**HexCer 34:0;O2**

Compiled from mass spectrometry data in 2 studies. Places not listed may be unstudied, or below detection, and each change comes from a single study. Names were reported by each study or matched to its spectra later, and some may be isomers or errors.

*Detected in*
- tongue (Homo sapiens) | 1 study
- HCT116 spheroids (Homo sapiens) | 1 study
- HT-29 spheroids (Homo sapiens) | 1 study

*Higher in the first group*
- cerulenin (IC50, 48 h) vs control — human HCT 116 colorectal cancer spheroids — 4.2-fold (n=5)